DENND2D DENN domain containing 2D in Sus scrofa

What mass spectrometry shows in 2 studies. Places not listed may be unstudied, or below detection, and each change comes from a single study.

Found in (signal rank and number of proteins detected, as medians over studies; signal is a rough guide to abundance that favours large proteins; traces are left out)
ileum	#1400 of 3300 (1 study)
jejunum	#1700 of 3500 (1 study)
cecum	#1900 of 3500 (1 study)
stomach pylorus	#1900 of 3000 (1 study)
pancreatic ductal organoids	#5000 of 8300 (1 study)

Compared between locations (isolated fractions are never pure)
gastrointestinal mucus of adult pig; jejunum vs proximal colon: 1.4x higher (n=3)